# PF3D7_1465900, 40S ribosomal protein S3, Plasmodium falciparum [Q8IKH8]

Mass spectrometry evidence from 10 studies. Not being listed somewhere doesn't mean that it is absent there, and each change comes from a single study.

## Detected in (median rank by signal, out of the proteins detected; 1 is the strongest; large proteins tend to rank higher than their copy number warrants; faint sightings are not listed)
- cultured cells | no. 33 of 3500 (3 studies, 32 to 94)
- asexual blood stage (Plasmodium falciparum with Homo sapiens) | no. 74 of 5900 (1 study)
- gametocytes | no. 110 of 4300 (1 study)
- cultured cells (Plasmodium falciparum with Homo sapiens) | no. 110 of 2500 (1 study)
- stage V gametocytes | no. 180 of 2300 (1 study)

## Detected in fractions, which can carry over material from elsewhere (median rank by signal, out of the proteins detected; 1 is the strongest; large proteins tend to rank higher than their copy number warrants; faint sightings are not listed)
- gametocytes, 35-45% sucrose fraction | no. 220 of 1700 (1 study)
- gametocytes, 25-35% sucrose fraction | no. 230 of 1600 (1 study)
- gametocytes, 45-60% sucrose fraction | no. 290 of 1700 (1 study)

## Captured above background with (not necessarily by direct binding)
- PHD2-GFP pull-down vs control beads — GFP-trap pull-downs from nuclear extract of mixed-stage asexual Plasmodium falciparum 3D7 parasites — 3× (n=4)
- PF3D7_0306100-GFP pull-down vs control beads — GFP-trap pull-downs from nuclear extract of mixed-stage asexual Plasmodium falciparum 3D7 parasites — 3.1× (n=4)
- PF3D7_1225200-GFP pull-down vs control beads — GFP-trap pull-downs from nuclear extract of mixed-stage asexual Plasmodium falciparum 3D7 parasites — 3.4× (n=4)
- PF3D7_1451200-GFP pull-down vs control beads — GFP-trap pull-downs from nuclear extract of mixed-stage asexual Plasmodium falciparum 3D7 parasites — 2.1× (n=4)
- Md1-TurboID with biotin vs untagged wild type — streptavidin pull-downs from Plasmodium falciparum NF54 gametocytes — 5.8× (n=3)
- PfSAMS-GFP-BirA pull-down vs wild-type NF54 control pull-down — streptavidin pull-downs from schizont-stage Plasmodium falciparum NF54 parasites cultured in human erythrocytes — 2.1× (n=3)